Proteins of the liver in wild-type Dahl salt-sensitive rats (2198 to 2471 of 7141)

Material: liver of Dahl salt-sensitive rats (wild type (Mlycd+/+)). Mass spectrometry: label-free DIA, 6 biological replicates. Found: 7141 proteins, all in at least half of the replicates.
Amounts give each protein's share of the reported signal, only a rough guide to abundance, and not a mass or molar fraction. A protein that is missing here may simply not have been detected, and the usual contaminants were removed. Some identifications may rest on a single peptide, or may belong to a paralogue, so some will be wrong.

rank,gene_name,description,abundance (ppm),found_in
2198,Lgals2,Galectin-2,31,6/6
2199,Mavs,Mitochondrial antiviral-signaling protein,31,6/6
2200,Bnip1,Vesicle transport protein SEC20,31,6/6
2201,Dhcr24,Delta(24)-sterol reductase,31,6/6
2202,Gyg1,Glycogenin-1,31,6/6
2203,A0A8I5ZVY2,,31,6/6
2204,Atp6v1f,V-type proton ATPase subunit F,31,6/6
2205,Tm6sf2,Transmembrane 6 superfamily member 2,31,6/6
2206,Q6P691,,31,6/6
2207,Poglut2,Protein O-glucosyltransferase 2,31,6/6
2208,Cstf3,Cleavage stimulation factor subunit 3,31,6/6
2209,A0A8I6AIV4,,31,6/6
2210,Kank2,KN motif and ankyrin repeat domain-containing protein 2,31,6/6
2211,Inmt,Indolethylamine N-methyltransferase,31,6/6
2212,A0A8I5ZMT9,,31,6/6
2213,Pnkp,Polynucleotide kinase 3'-phosphatase,31,6/6
2214,Strn,Striatin,31,6/6
2215,Stx17,Syntaxin-17,31,6/6
2216,Tagln,Transgelin,31,6/6
2217,Tardbp,TAR DNA-binding protein 43,31,6/6
2218,Atp6v0a1,V-type proton ATPase 116 kDa subunit a 1,30,6/6
2219,Vamp3,Vesicle-associated membrane protein 3,30,6/6
2220,Fkbp15,peptidylprolyl isomerase,30,6/6
2221,Ube2b,Ubiquitin-conjugating enzyme E2 B,30,6/6
2222,Phkg2,"Phosphorylase b kinase gamma catalytic chain, liver/testis isoform",30,6/6
2223,Stat5b,Signal transducer and activator of transcription 5B,30,6/6
2224,Dsg2,Desmoglein 2,30,6/6
2225,Llgl2,LLGL scribble cell polarity complex component 2,30,6/6
2226,Ncbp2,Nuclear cap-binding protein subunit 2,30,5/6
2227,Edc4,Enhancer of mRNA-decapping protein 4,30,6/6
2228,Washc1,WASH complex subunit 1,30,6/6
2229,Q642A4,UPF0598 protein C8orf82 homolog,30,6/6
2230,Cuta,Protein CutA,30,6/6
2231,Mtfr1l,Mitochondrial fission regulator 1-like,30,6/6
2232,Proc,Vitamin K-dependent protein C,30,6/6
2233,A1A5R3,,30,6/6
2234,Golph3,Golgi phosphoprotein 3,30,6/6
2235,Drg2,Developmentally-regulated GTP-binding protein 2,30,6/6
2236,Hcfc1,Host cell factor 1,30,6/6
2237,Snx6,Sorting nexin,30,6/6
2238,Esyt2,Extended synaptotagmin-2,30,6/6
2239,Arl3,ADP-ribosylation factor-like protein 3,30,6/6
2240,Pcf11,Pre-mRNA cleavage complex 2 protein Pcf11,30,6/6
2241,Uba3,NEDD8-activating enzyme E1 catalytic subunit,30,6/6
2242,Selenof,Selenoprotein F,30,6/6
2243,Tha1,Threonine aldolase 1,30,6/6
2244,Gsn,Gelsolin,30,6/6
2245,Sel1l,Protein sel-1 homolog 1,30,6/6
2246,Rnps1,RNA-binding protein with serine-rich domain 1,30,6/6
2247,Serpinb6a,Serpin B6,30,6/6
2248,H3-3b,Histone H3.3,30,6/6
2249,Vps4a,Vacuolar protein sorting-associated protein 4A,30,6/6
2250,S100a10,Protein S100-A10,30,6/6
2251,Cox15,Cytochrome c oxidase assembly homolog COX15,30,6/6
2252,Ttyh2,Protein tweety homolog,30,6/6
2253,Uba2,SUMO-activating enzyme subunit 2,29,6/6
2254,Crmp1,Dihydropyrimidinase-related protein 1,29,6/6
2255,Supv3l1,"ATP-dependent RNA helicase SUPV3L1, mitochondrial",29,6/6
2256,Ugt1a7,UDP-glucuronosyltransferase 1A7,29,6/6
2257,Slc43a3,"Solute carrier family 43, member 3",29,6/6
2258,Mrpl21,Large ribosomal subunit protein bL21m,29,6/6
2259,Csrp1,Cysteine and glycine-rich protein 1,29,6/6
2260,Farp1,"FERM, ARHGEF and pleckstrin domain-containing protein 1",29,6/6
2261,B2RZB6,,29,6/6
2262,Aif1,Allograft inflammatory factor 1,29,6/6
2263,Impdh2,Inosine-5'-monophosphate dehydrogenase 2,29,6/6
2264,Aadacl2fm2,AADACL2 family member 2,29,6/6
2265,Mrpl34,Large ribosomal subunit protein bL34m,29,6/6
2266,Ilf2,Interleukin enhancer-binding factor 2,29,6/6
2267,Rnmt,mRNA cap guanine-N(7) methyltransferase,29,6/6
2268,Elac2,Zinc phosphodiesterase ELAC protein 2,29,6/6
2269,Clk2,dual-specificity kinase,29,6/6
2270,Arvcf,Splicing regulator ARVCF,29,6/6
2271,Nap1l4,Nucleosome assembly protein 1-like 4,29,6/6
2272,Txn2,"Thioredoxin, mitochondrial",29,6/6
2273,A0A8I5ZXC8,,29,6/6
2274,Nudt2,Bis(5'-nucleosyl)-tetraphosphatase [asymmetrical],29,6/6
2275,Gnb4,Guanine nucleotide-binding protein subunit beta-4,29,6/6
2276,Mrps15,Small ribosomal subunit protein uS15m,29,6/6
2277,Clptm1l,Lipid scramblase CLPTM1L,29,6/6
2278,Pxn,Paxillin,29,6/6
2279,A0A8I6A5E1,,29,6/6
2280,Abi1,Abl interactor 1,29,6/6
2281,Ncbp1,Nuclear cap-binding protein subunit 1,29,6/6
2282,Aifm2,Ferroptosis suppressor protein 1,29,6/6
2283,Arf5,ADP-ribosylation factor 5,29,6/6
2284,Itsn1,Intersectin-1,29,6/6
2285,Slc25a16,Solute carrier family 25 member 16,29,6/6
2286,Pdcd4,Programmed cell death protein 4,29,6/6
2287,Ano10,Anoctamin,29,6/6
2288,Mthfr,Methylenetetrahydrofolate reductase,29,6/6
2289,Hdhd5,Haloacid dehalogenase-like hydrolase domain-containing 5,28,6/6
2290,Coro1a,Coronin-1A,28,6/6
2291,Mrpl15,Large ribosomal subunit protein uL15m,28,6/6
2292,Mrpl17,Large ribosomal subunit protein bL17m,28,6/6
2293,Hgsnat,Heparan-alpha-glucosaminide N-acetyltransferase,28,6/6
2294,Parl,"Presenilin-associated rhomboid-like protein, mitochondrial",28,6/6
2295,Larp4,La ribonucleoprotein 4,28,6/6
2296,Akap1,"A-kinase anchor protein 1, mitochondrial",28,6/6
2297,Mtx1,Metaxin-1,28,6/6
2298,Stk38,non-specific serine/threonine protein kinase,28,6/6
2299,Nploc4,Nuclear protein localization protein 4 homolog,28,6/6
2300,Trappc5,Trafficking protein particle complex subunit 5,28,6/6
2301,Tiprl,TIP41-like protein,28,6/6
2302,Abhd11,sn-1-specific diacylglycerol lipase ABHD11,28,6/6
2303,Emilin1,Elastin microfibril interfacer 1,28,6/6
2304,Prpf40a,Pre-mRNA processing factor 40 homolog A,28,6/6
2305,Creld2,Protein disulfide isomerase Creld2,28,6/6
2306,Cryl1,Lambda-crystallin homolog,28,6/6
2307,Vamp8,Vesicle-associated membrane protein 8,28,6/6
2308,Epm2a,Laforin,28,6/6
2309,Atp2b1,Plasma membrane calcium-transporting ATPase 1,28,6/6
2310,Chd4,Chromodomain-helicase-DNA-binding protein 4,28,6/6
2311,Tnc,Tenascin,28,6/6
2312,Usp14,Ubiquitin carboxyl-terminal hydrolase,28,6/6
2313,Pam16,Presequence translocase associated motor 16,28,6/6
2314,Pef1,Peflin,28,6/6
2315,Tjp2,Tight junction protein 2,28,6/6
2316,Tmem258b,Dolichyl-diphosphooligosaccharide-protein glycosyltransferase subunit TMEM258,28,6/6
2317,U2surp,U2 snRNP-associated SURP motif-containing protein,28,6/6
2318,Cdc5l,Cell division cycle 5-like protein,28,6/6
2319,Slc33a1,Acetyl-coenzyme A transporter 1,28,6/6
2320,Tmed4,Transmembrane p24 trafficking protein 4,28,6/6
2321,Mrpl4,Large ribosomal subunit protein uL4m,28,6/6
2322,Sec22b,Vesicle-trafficking protein SEC22b,28,6/6
2323,Erlec1,Endoplasmic reticulum lectin,28,6/6
2324,Nup98,Nuclear pore complex protein Nup98-Nup96,28,6/6
2325,Agpat2,1-acyl-sn-glycerol-3-phosphate acyltransferase,28,6/6
2326,Polr2b,DNA-directed RNA polymerase subunit beta,28,6/6
2327,Lamtor1,Ragulator complex protein LAMTOR1,28,6/6
2328,Tinagl1,Tubulointerstitial nephritis antigen-like,28,6/6
2329,Gnai3,Guanine nucleotide-binding protein G(i) subunit alpha-3,28,6/6
2330,Minar2,Membrane integral NOTCH2 associated receptor 2,28,6/6
2331,F1LR12,,28,6/6
2332,Acsl3,Fatty acid CoA ligase Acsl3,28,6/6
2333,Ndufb7,NADH dehydrogenase [ubiquinone] 1 beta subcomplex subunit 7,28,6/6
2334,Pign,GPI ethanolamine phosphate transferase 1,28,6/6
2335,Wbp2,WW domain-binding protein 2,27,6/6
2336,Nudt9,"ADP-ribose pyrophosphatase, mitochondrial",27,6/6
2337,Ehd2,EH domain-containing protein 2,27,6/6
2338,Cars2,cysteine--tRNA ligase,27,6/6
2339,Ube2z,Ubiquitin-conjugating enzyme E2 Z,27,6/6
2340,Cd68,Macrosialin,27,6/6
2341,Mrpl13,Mitochondrial ribosomal protein L13,27,6/6
2342,Eny2,Transcription and mRNA export factor ENY2,27,6/6
2343,Tor1aip2,Torsin-1A-interacting protein 2,27,6/6
2344,Mtch1,Mitochondrial carrier homolog 1,27,6/6
2345,Erg28,Ergosterol biosynthesis 28 homolog,27,6/6
2346,A0A8I5ZMB4,,27,6/6
2347,Tm9sf3,Transmembrane 9 superfamily member,27,6/6
2348,Prxl2b,Prostamide/prostaglandin F synthase,27,6/6
2349,Armc1,Armadillo repeat-containing protein 1,27,6/6
2350,Ptk2,Focal adhesion kinase 1,27,6/6
2351,Vps25,Vacuolar protein-sorting-associated protein 25,27,6/6
2352,Pex16,Peroxisomal membrane protein PEX16,27,6/6
2353,Snx1,Sorting nexin-1,27,6/6
2354,Pgpep1,Pyroglutamyl-peptidase 1,27,6/6
2355,Unc45a,Protein unc-45 homolog A,27,6/6
2356,Fcho2,F-BAR domain only protein 2,27,6/6
2357,Ppp2r5d,Serine/threonine-protein phosphatase 2A 56 kDa regulatory subunit,27,6/6
2358,Pqbp1,Polyglutamine-binding protein 1,27,6/6
2359,Cab39,Calcium binding protein 39,27,6/6
2360,Gpc4,Glypican 4,27,6/6
2361,Slc17a1,Sodium-dependent phosphate transport protein 1,27,6/6
2362,Tut7,RNA uridylyltransferase,27,6/6
2363,Prkcb,Protein kinase C beta type,27,6/6
2364,Ddx23,RNA helicase,27,6/6
2365,Brox,BRO1 domain-containing protein BROX,27,6/6
2366,Slc30a6,Zinc transporter 6,27,6/6
2367,Hmbs,Porphobilinogen deaminase,27,6/6
2368,C5,Complement C5,27,6/6
2369,Blmh,Bleomycin hydrolase,27,6/6
2370,Lzic,Protein LZIC,27,6/6
2371,Cyp17a1,"Steroid 17-alpha-hydroxylase/17,20 lyase",27,6/6
2372,Csnk1a1,Casein kinase I isoform alpha,27,6/6
2373,Gapvd1,GTPase activating protein and VPS9 domains 1,27,6/6
2374,Pla2g15,Lysosomal phospholipase A and acyltransferase,27,6/6
2375,Snx9,Sorting nexin,27,6/6
2376,Mgat2,"Alpha-1,6-mannosyl-glycoprotein 2-beta-N-acetylglucosaminyltransferase",27,6/6
2377,Coro7,Coronin-7,26,6/6
2378,Spart,Spartin,26,6/6
2379,Ptpn23,Tyrosine-protein phosphatase non-receptor type 23,26,6/6
2380,Creg1,Cellular repressor of E1A-stimulated genes 1,26,6/6
2381,Golgb1,Golgin B1,26,6/6
2382,Fabp3,"Fatty acid-binding protein, heart",26,6/6
2383,Mipep,Mitochondrial intermediate peptidase,26,6/6
2384,Smim20,Small integral membrane protein 20,26,6/6
2385,Aip,AH receptor-interacting protein,26,6/6
2386,Cdv3,Protein CDV3 homolog,26,6/6
2387,Cyrib,CYFIP related Rac1 interactor B,26,6/6
2388,Nbas,NBAS subunit of NRZ tethering complex,26,6/6
2389,A0A8J8YRV3,,26,6/6
2390,Ms4a14,Membrane spanning 4-domains A14,26,6/6
2391,SLC16A2,Monocarboxylate transporter 8,26,6/6
2392,Xrn2,5'-3' exoribonuclease,26,6/6
2393,Hint3,Adenosine 5'-monophosphoramidase HINT3,26,6/6
2394,Zyx,Zyxin,26,6/6
2395,Cybc1,Cytochrome b-245 chaperone 1,26,6/6
2396,ENSRNOG00000070725,Tubulin alpha chain,26,6/6
2397,Osgep,tRNA N6-adenosine threonylcarbamoyltransferase,26,6/6
2398,Hectd1,E3 ubiquitin-protein ligase,26,6/6
2399,Nrdc,Nardilysin,26,6/6
2400,Tpp1,Tripeptidyl-peptidase 1,26,6/6
2401,Tra2b,Transformer-2 protein homolog beta,26,6/6
2402,Thumpd1,THUMP domain-containing protein 1,26,6/6
2403,Tmprss6,Transmembrane serine protease 6,26,6/6
2404,Pnkd,PNKD metallo-beta-lactamase domain containing,26,6/6
2405,Smc1a,Structural maintenance of chromosomes protein 1A,26,6/6
2406,Glg1,Golgi apparatus protein 1,26,6/6
2407,Myo6,Unconventional myosin-VI,26,6/6
2408,Ces2h,Carboxylic ester hydrolase,26,6/6
2409,Slc22a1,Solute carrier family 22 member 1,26,6/6
2410,Atg3,Ubiquitin-like-conjugating enzyme ATG3,26,6/6
2411,Selenot,Thioredoxin reductase-like selenoprotein T,26,6/6
2412,Ssrp1,FACT complex subunit SSRP1,26,6/6
2413,Pdk4,"[Pyruvate dehydrogenase (acetyl-transferring)] kinase isozyme 4, mitochondrial",26,6/6
2414,Elp1,Elongator complex protein 1,26,6/6
2415,Cdk5rap3,CDK5 regulatory subunit-associated protein 3,26,6/6
2416,Tmt1a,Thiol methyltransferase 1A,26,6/6
2417,Lims1,LIM and senescent cell antigen-like-containing domain protein,26,6/6
2418,Ppp4c,Serine/threonine-protein phosphatase 4 catalytic subunit,26,6/6
2419,Slc29a1,Equilibrative nucleoside transporter 1,26,6/6
2420,Cfhr1,Complement factor H-related 1,26,6/6
2421,Flii,"FLII, actin remodeling protein",26,6/6
2422,Arhgef12,Rho guanine nucleotide exchange factor 12,25,6/6
2423,Gak,Cyclin-G-associated kinase,25,6/6
2424,Mpv17,Mitochondrial inner membrane protein Mpv17,25,6/6
2425,Ascc2,Activating signal cointegrator 1 complex subunit 2,25,6/6
2426,Exosc5,Exosome component 5,25,6/6
2427,Rela,"RELA proto-oncogene, NF-kB subunit",25,6/6
2428,Mob2,MOB kinase activator 2,25,6/6
2429,Plcb4,"1-phosphatidylinositol 4,5-bisphosphate phosphodiesterase beta-4",25,6/6
2430,Crk,Adapter molecule crk,25,6/6
2431,Diaph2,Diaphanous-related formin 2,25,6/6
2432,Ube2r2,Ubiquitin-conjugating enzyme E2R 2,25,6/6
2433,Larp4b,La ribonucleoprotein 4B,25,6/6
2434,Mapk3,Mitogen-activated protein kinase 3,25,6/6
2435,Epm2aip1,EPM2A interacting protein 1,25,6/6
2436,Add3,Gamma-adducin,25,6/6
2437,Rabac1,Prenylated Rab acceptor protein 1,25,6/6
2438,Snap29,Synaptosomal-associated protein 29,25,6/6
2439,Use1,Vesicle transport protein USE1,25,6/6
2440,Eif4h,Eukaryotic translation initiation factor 4H,25,6/6
2441,Rab33b,small monomeric GTPase,25,6/6
2442,Hsbp1,Heat shock factor-binding protein 1,25,6/6
2443,Eif3m,Eukaryotic translation initiation factor 3 subunit M,25,6/6
2444,Metap1,Methionine aminopeptidase,25,6/6
2445,Tcf7l2,Transcription factor 7 like 2,25,6/6
2446,Nemf,Ribosome quality control complex subunit NEMF,25,6/6
2447,Ncbp2as2,NCBP2 antisense 2 (head to head),25,6/6
2448,B2RZ57,,25,6/6
2449,Gopc,Golgi-associated PDZ and coiled-coil motif-containing protein,25,6/6
2450,B0BNC9,Quinone oxidoreductase-like protein 2,25,6/6
2451,Siae,Sialate O-acetylesterase,25,6/6
2452,Fbln5,Fibulin-5,25,6/6
2453,Araf,Serine/threonine-protein kinase A-Raf,25,6/6
2454,Tollip,Toll-interacting protein,25,6/6
2455,Glrx5,"Glutaredoxin-related protein 5, mitochondrial",25,6/6
2456,Ogn,Mimecan,25,6/6
2457,Q5BK21,,25,6/6
2458,A0A8I5ZQ24,,25,6/6
2459,Tbc1d15,"TBC1 domain family, member 15",25,6/6
2460,Nectin2,Nectin cell adhesion molecule 2,25,6/6
2461,Mrps22,Mitochondrial ribosomal protein S22,25,6/6
2462,Ufsp2,Ufm1-specific protease 2,24,6/6
2463,Gmfg,Glia maturation factor gamma,24,6/6
2464,Parp1,Poly [ADP-ribose] polymerase 1,24,6/6
2465,Hnrnpll,Heterogeneous nuclear ribonucleoprotein L-like,24,6/6
2466,Tap2,Antigen peptide transporter 2,24,6/6
2467,Xrcc5,X-ray repair cross-complementing protein 5,24,6/6
2468,Fbxo4,F-box only protein 4,24,6/6
2469,Cnih4,Cornichon family member 4,24,6/6
2470,Zbtb8os,Protein archease,24,6/6
2471,Raf1,RAF proto-oncogene serine/threonine-protein kinase,24,6/6